Title: Cricetulus griseus I79_007947 – Hydroxyacylglutathione hydrolase, mitochondrial

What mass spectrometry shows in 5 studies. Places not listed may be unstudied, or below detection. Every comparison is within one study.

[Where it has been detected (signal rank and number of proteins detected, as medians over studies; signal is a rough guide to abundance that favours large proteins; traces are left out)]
- CHO cells | no. 580 of 1100 (1 study)
- CHO-K1 cells | no. 2400 of 4400 (3 studies, 1800 to 2700)

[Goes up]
- CHO DP-12 cells in fed-batch suspension culture, day 6 | concentrated feed (hyperosmolality) vs control medium addition, day 6 | 1.6-fold (n=4)
- CHO DP-12 cells in fed-batch suspension culture, day 8 | concentrated feed (hyperosmolality) vs control medium addition, day 8 | 2-fold (n=4)
- CHO-K1 cells from 2 L bioreactor fed-batch cultivations | day 7 vs day 3 of fed-batch cultivation | 1.9-fold (n=3)